Phb (Prohibitin), Mus musculus

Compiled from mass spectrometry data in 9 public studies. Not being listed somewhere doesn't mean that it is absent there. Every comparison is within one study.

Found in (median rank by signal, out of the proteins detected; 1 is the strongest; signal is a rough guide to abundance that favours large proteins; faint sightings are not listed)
C2C12 myotubes — #240 of 3100 (2 studies, 210 to 270)
Hepa 1-6 cells — #340 of 4500 (1 study)
paw skin — #510 of 6900 (2 studies, 420 to 590)
sciatic nerve — #770 of 6800 (2 studies, 610 to 930)
cortical astrocytes — #670 of 1200 (1 study)
tendon — #1200 of 2300 (1 study)

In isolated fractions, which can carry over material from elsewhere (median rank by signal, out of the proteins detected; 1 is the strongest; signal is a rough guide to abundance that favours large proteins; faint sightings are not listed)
triceps brachii muscle, soluble fraction — #200 of 720 (1 study)
pancreas, extracellular matrix-enriched fraction — #340 of 1200 (1 study)

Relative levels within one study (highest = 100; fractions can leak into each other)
dorsal spinal cord 100, paw skin 48, dorsal root ganglion 43, sciatic nerve 36

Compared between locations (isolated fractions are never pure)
dorsal spinal cord vs dorsal root ganglia [Mus musculus]: 2.3-fold higher (n=6)